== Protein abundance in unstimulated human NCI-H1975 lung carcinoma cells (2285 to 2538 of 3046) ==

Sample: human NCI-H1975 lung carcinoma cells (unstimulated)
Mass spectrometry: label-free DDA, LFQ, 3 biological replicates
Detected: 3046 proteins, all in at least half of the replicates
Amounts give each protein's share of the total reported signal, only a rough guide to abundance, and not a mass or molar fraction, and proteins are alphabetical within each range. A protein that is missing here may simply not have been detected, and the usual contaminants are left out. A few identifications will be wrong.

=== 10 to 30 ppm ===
AAK1 (AP2-associated protein kinase 1); AATF (Protein AATF); ACADSB (Short/branched chain specific acyl-CoA dehydrogenase, mitochondrial); ACSF3 (Malonate--CoA ligase ACSF3, mitochondrial); ACTR10 (Actin-related protein 10); AGR2 (Anterior gradient protein 2 homolog); AHCTF1 (Protein ELYS); AIFM2 (Ferroptosis suppressor protein 1); AK4 (Adenylate kinase 4, mitochondrial); AKAP8 (A-kinase anchor protein 8); AKT1 (RAC-alpha serine/threonine-protein kinase); ANKRD17 (Ankyrin repeat domain-containing protein 17); AP1S1 (AP-1 complex subunit sigma-1A); APP (Amyloid-beta precursor protein); ARHGAP17 (Rho GTPase-activating protein 17); ARL8A (ADP-ribosylation factor-like protein 8A); ARMC6 (Armadillo repeat-containing protein 6); ASCC2 (Activating signal cointegrator 1 complex subunit 2); ASF1A (Histone chaperone ASF1A); ASMTL (Probable bifunctional dTTP/UTP pyrophosphatase/methyltransferase protein); ATP2B4 (Plasma membrane calcium-transporting ATPase 4); BABAM1 (BRISC and BRCA1-A complex member 1).
BAG2 (BAG family molecular chaperone regulator 2); BAG5 (BAG family molecular chaperone regulator 5); BET1 (BET1 homolog); BIN1 (Myc box-dependent-interacting protein 1); CBS (Cystathionine beta-synthase); CCDC51 (Mitochondrial potassium channel); CD276 (CD276 antigen); CD2BP2 (CD2 antigen cytoplasmic tail-binding protein 2); CDS2 (Phosphatidate cytidylyltransferase 2); CHMP2B (Charged multivesicular body protein 2b); CHTOP (Chromatin target of PRMT1 protein); CLASP2 (CLIP-associating protein 2); CLMN (Calmin); CLNS1A (Methylosome subunit pICln); COPS8 (COP9 signalosome complex subunit 8); CORO1A (Coronin-1A); CPSF2 (Cleavage and polyadenylation specificity factor subunit 2); CRNKL1 (Crooked neck-like protein 1); CRYZ (Quinone oxidoreductase); CSTF2T (Cleavage stimulation factor subunit 2 tau variant); CTPS2 (CTP synthase 2); CTR9 (RNA polymerase-associated protein CTR9 homolog).
CUTA (Protein CutA); CYBA (Cytochrome b-245 light chain); DBR1 (Lariat debranching enzyme); DBT (Lipoamide acyltransferase component of branched-chain alpha-keto acid dehydrogenase complex, mitochondrial); DCAF8 (DDB1- and CUL4-associated factor 8); DCUN1D1 (DCN1-like protein 1); DDX41 (Probable ATP-dependent RNA helicase DDX41); DNAJC10 (DnaJ homolog subfamily C member 10); DUSP12 (Dual specificity protein phosphatase 12); EDC3 (Enhancer of mRNA-decapping protein 3); EIF2B3 (Translation initiation factor eIF2B subunit gamma); EIF2D (Eukaryotic translation initiation factor 2D); EIPR1 (EARP and GARP complex-interacting protein 1); EMC2 (ER membrane protein complex subunit 2); ENO2 (Gamma-enolase); EPM2AIP1 (EPM2A-interacting protein 1); EPS15L1 (Epidermal growth factor receptor substrate 15-like 1); ERLIN1 (Erlin-1); EXOC5 (Exocyst complex component 5); EXOSC9 (Exosome complex component RRP45); FADS1 (Acyl-CoA (8-3)-desaturase); FAM98A (Protein FAM98A).
FASTKD2 (FAST kinase domain-containing protein 2, mitochondrial); FBXO7 (F-box only protein 7); FHL1 (Four and a half LIM domains protein 1); FTO (Alpha-ketoglutarate-dependent dioxygenase FTO); FUNDC2 (FUN14 domain-containing protein 2); GABARAPL2 (Gamma-aminobutyric acid receptor-associated protein-like 2); GEMIN4 (Gem-associated protein 4); GET4 (Golgi to ER traffic protein 4 homolog); GLG1 (Golgi apparatus protein 1); GNB1L (Guanine nucleotide-binding protein subunit beta-like protein 1); GOLGA3 (Golgin subfamily A member 3); GRPEL1 (GrpE protein homolog 1, mitochondrial); GTF3C1 (General transcription factor 3C polypeptide 1); GTF3C2 (General transcription factor 3C polypeptide 2); GTF3C3 (General transcription factor 3C polypeptide 3); GTF3C4 (General transcription factor 3C polypeptide 4); GTF3C5 (General transcription factor 3C polypeptide 5); HCCS (Holocytochrome c-type synthase); HEXIM1 (Protein HEXIM1); HIP1R (Huntingtin-interacting protein 1-related protein); HMGCL (Hydroxymethylglutaryl-CoA lyase, mitochondrial); HMOX1 (Heme oxygenase 1).
HS1BP3 (HCLS1-binding protein 3); INPPL1 (Phosphatidylinositol 3,4,5-trisphosphate 5-phosphatase 2); IPO11 (Importin-11); ISOC1 (Isochorismatase domain-containing protein 1); ITGB5 (Integrin beta-5); JMJD6 (Bifunctional arginine demethylase and lysyl-hydroxylase JMJD6); KCTD12 (BTB/POZ domain-containing protein KCTD12); KIF13B (Kinesin-like protein KIF13B); KIF21A (Kinesin-like protein KIF21A); KRAS (GTPase KRas); L1RE1 (LINE-1 retrotransposable element ORF1 protein); LANCL1 (Glutathione S-transferase LANCL1); LARP7 (La-related protein 7); LARS2 (Leucine--tRNA ligase, mitochondrial); LGMN (Legumain); LIPA (Lysosomal acid lipase/cholesteryl ester hydrolase); LNPK (Endoplasmic reticulum junction formation protein lunapark); LPIN1 (Phosphatidate phosphatase LPIN1); LRATD2 (Protein LRATD2); LSM14A (Protein LSM14 homolog A); LSM4 (U6 snRNA-associated Sm-like protein LSm4); LYPLAL1 (Lysophospholipase-like protein 1).
MAIP1 (m-AAA protease-interacting protein 1, mitochondrial); MAP2K3 (Dual specificity mitogen-activated protein kinase kinase 3); MAP7 (Ensconsin); MCMBP (Mini-chromosome maintenance complex-binding protein); MDC1 (Mediator of DNA damage checkpoint protein 1); METTL1 (tRNA (guanine-N(7)-)-methyltransferase); MFF (Mitochondrial fission factor); MICU1 (Calcium uptake protein 1, mitochondrial); MIPEP (Mitochondrial intermediate peptidase); MLKL (Mixed lineage kinase domain-like protein); MMUT (Methylmalonyl-CoA mutase, mitochondrial); MPDU1 (Mannose-P-dolichol utilization defect 1 protein); MRI1 (Methylthioribose-1-phosphate isomerase); MRPL12 (Large ribosomal subunit protein bL12m); MRPL19 (Large ribosomal subunit protein bL19m); MRPL47 (Large ribosomal subunit protein uL29m); MRPS30 (Large ribosomal subunit protein mL65); MRPS34 (Small ribosomal subunit protein mS34); MTA1 (Metastasis-associated protein MTA1); MVK (Mevalonate kinase); NCBP2 (Nuclear cap-binding protein subunit 2); NDUFB3 (NADH dehydrogenase [ubiquinone] 1 beta subcomplex subunit 3).
NELFCD (Negative elongation factor C/D); NEMF (Ribosome quality control complex subunit NEMF); NIBAN1 (Protein Niban 1); NME3 (Nucleoside diphosphate kinase 3); NOL11 (Nucleolar protein 11); NOSIP (Nitric oxide synthase-interacting protein); NPC2 (NPC intracellular cholesterol transporter 2); NUP188 (Nucleoporin NUP188); NUP35 (Nucleoporin NUP35); NUP37 (Nucleoporin Nup37); NUP50 (Nuclear pore complex protein Nup50); NUP62 (Nuclear pore glycoprotein p62); NUP85 (Nuclear pore complex protein Nup85); OGFOD1 (Prolyl 3-hydroxylase OGFOD1); OSBPL11 (Oxysterol-binding protein-related protein 11); OSBPL9 (Oxysterol-binding protein-related protein 9); OXSM (3-oxoacyl-[acyl-carrier-protein] synthase, mitochondrial); PARP9 (Protein mono-ADP-ribosyltransferase PARP9); PDCD5 (Programmed cell death protein 5); PDCL3 (Phosducin-like protein 3); PDPR (Pyruvate dehydrogenase phosphatase regulatory subunit, mitochondrial); PDS5B (Sister chromatid cohesion protein PDS5 homolog B).
PGRMC1 (Membrane-associated progesterone receptor component 1); PHAX (Phosphorylated adapter RNA export protein); PHF6 (PHD finger protein 6); PIGK (GPI-anchor transamidase); PIR (Pirin); PLD3 (5'-3' exonuclease PLD3); POLR1A (DNA-directed RNA polymerase I subunit RPA1); PPCS (Phosphopantothenate--cysteine ligase); PPID (Peptidyl-prolyl cis-trans isomerase D); PPIH (Peptidyl-prolyl cis-trans isomerase H); PPIL3 (Peptidyl-prolyl cis-trans isomerase-like 3); PPIL4 (Peptidyl-prolyl cis-trans isomerase-like 4); PPP1R11 (E3 ubiquitin-protein ligase PPP1R11); PPP2R5C (Serine/threonine-protein phosphatase 2A 56 kDa regulatory subunit gamma isoform); PREPL (Prolyl endopeptidase-like); PRTFDC1 (Phosphoribosyltransferase domain-containing protein 1); PSAP (Prosaposin); PSMB10 (Proteasome subunit beta type-10); PUM1 (Pumilio homolog 1); PUM3 (Pumilio homolog 3); PWP1 (Periodic tryptophan protein 1 homolog); PYM1 (Partner of Y14 and mago).
RAB32 (Ras-related protein Rab-32); RAB9A (Ras-related protein Rab-9A); RABGAP1 (Rab GTPase-activating protein 1); RAPH1 (Ras-associated and pleckstrin homology domains-containing protein 1); RBFOX2/RBFOX1 (RNA binding protein fox-1 homolog 2); RBM12B (RNA-binding protein 12B); RBX1 (E3 ubiquitin-protein ligase RBX1); RCN2 (Reticulocalbin-2); RCN3 (Reticulocalbin-3); RFC3 (Replication factor C subunit 3); RIMOC1 (RAB7A-interacting MON1-CCZ1 complex subunit 1); RING1 (E3 ubiquitin-protein ligase RING1); RPA3 (Replication protein A 14 kDa subunit); RPIA (Ribose-5-phosphate isomerase); RPL26L1 (Ribosomal protein uL24-like); RPL7L1 (Ribosomal protein uL30-like); RPRD1B (Regulation of nuclear pre-mRNA domain-containing protein 1B); RRP1B (Ribosomal RNA processing protein 1 homolog B); RTF2 (Replication termination factor 2); RTL8C/RTL8B (Retrotransposon Gag-like protein 8C); RUFY1 (RUN and FYVE domain-containing protein 1); SDSL (Serine dehydratase-like).
SENP3 (Sentrin-specific protease 3); SH3PXD2B (SH3 and PX domain-containing protein 2B); SIN3A (Paired amphipathic helix protein Sin3a); SLC12A7 (Solute carrier family 12 member 7); SLC25A12 (Electrogenic aspartate/glutamate antiporter SLC25A12, mitochondrial); SLC25A20 (Mitochondrial carnitine/acylcarnitine carrier protein); SLC25A4 (ADP/ATP translocase 1); SLC39A14 (Metal cation symporter ZIP14); SLC6A6 (Sodium- and chloride-dependent taurine transporter); SMPDL3B (Acid sphingomyelinase-like phosphodiesterase 3b); SRR (Serine racemase); STING1 (Stimulator of interferon genes protein); STK38 (Serine/threonine-protein kinase 38); SUPT5H (Transcription elongation factor SPT5); SVIL (Supervillin); SYAP1 (Synapse-associated protein 1); TACC2 (Transforming acidic coiled-coil-containing protein 2); TAX1BP3 (Tax1-binding protein 3); TBCA (Tubulin-specific chaperone A); TBCE (Tubulin-specific chaperone E); TCIRG1 (V-type proton ATPase 116 kDa subunit a 3); THOC1 (THO complex subunit 1).
THOC5 (THO complex subunit 5); TIGAR (Fructose-2,6-bisphosphatase TIGAR); TIMM23 (Mitochondrial import inner membrane translocase subunit Tim23); TIMM29 (Mitochondrial import inner membrane translocase subunit Tim29); TMED7 (Transmembrane emp24 domain-containing protein 7); TMED8 (Protein TMED8); TMEM245 (Transmembrane protein 245); TMEM87A (Transmembrane protein 87A); TPBG (Trophoblast glycoprotein); TPRKB (EKC/KEOPS complex subunit TPRKB); TRIOBP (TRIO and F-actin-binding protein); TSSC4 (U5 small nuclear ribonucleoprotein TSSC4); TXNDC12 (Thioredoxin domain-containing protein 12); TXNDC9 (Thioredoxin domain-containing protein 9); TXNIP (Thioredoxin-interacting protein); TYMP (Thymidine phosphorylase); UBE4A (Ubiquitin conjugation factor E4 A); UBE4B (Ubiquitin conjugation factor E4 B); UCK2 (Uridine-cytidine kinase 2); UHRF1 (E3 ubiquitin-protein ligase UHRF1); USP11 (Ubiquitin carboxyl-terminal hydrolase 11); VAMP7 (Vesicle-associated membrane protein 7).
VCPIP1 (Deubiquitinating protein VCPIP1); WASL (Actin nucleation-promoting factor WASL); WDR11 (WD repeat-containing protein 11); WDR33 (pre-mRNA 3' end processing protein WDR33); WIPI2 (WD repeat domain phosphoinositide-interacting protein 2); XAB2 (Pre-mRNA-splicing factor SYF1); YIPF5 (Protein YIPF5); YIPF6 (Protein YIPF6); ZC3H4 (Zinc finger CCCH domain-containing protein 4); ZNF638 (Zinc finger protein 638); ZNF687 (Zinc finger protein 687); ZW10 (Centromere/kinetochore protein zw10 homolog).